## tcyP L-cystine uptake protein TcyP in Bacillus subtilis

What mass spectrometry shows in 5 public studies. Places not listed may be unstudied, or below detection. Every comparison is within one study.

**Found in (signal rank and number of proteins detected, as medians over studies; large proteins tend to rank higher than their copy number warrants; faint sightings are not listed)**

* pellicle biofilm; no. 1000 of 2500 (1 study)
* cultured cells; no. 1000 of 1700 (3 studies, 930 to 1400)

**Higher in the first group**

* ymcA deletion vs wild type, late exponential phase [Bacillus subtilis 168 cells grown in LB]: 2.2x (n=4)

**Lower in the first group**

* 3% ethanol (60 min) vs untreated, in rsbRA/rsbS stop-codon strain [Bacillus subtilis PY79 cells with stop codons in rsbRA and rsbS and deletion of other stressosome components]: quantified only in Stop untreated (n=3)
* 20 h vs 8 h of biofilm growth [pellicle biofilm of Bacillus subtilis NCIB 3610]: 1.8x (n=3)
* 32 h vs 8 h of biofilm growth [pellicle biofilm of Bacillus subtilis NCIB 3610]: 2.7x (n=3)